Title: NP_001007906.1 (proteasome subunit beta type-1), Gallus gallus

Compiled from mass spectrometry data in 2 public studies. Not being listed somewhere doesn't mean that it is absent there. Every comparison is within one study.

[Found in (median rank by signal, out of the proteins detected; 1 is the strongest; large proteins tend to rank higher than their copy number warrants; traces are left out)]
  DF-1 cells (Gallus gallus with Infectious bursal disease virus) [no. 410 of 2900 (1 study)]
  upper beak epithelium [no. 370 of 1500 (1 study)]
  DF-1 cells [no. 510 of 2800 (1 study)]
  egg tooth [no. 380 of 1400 (1 study)]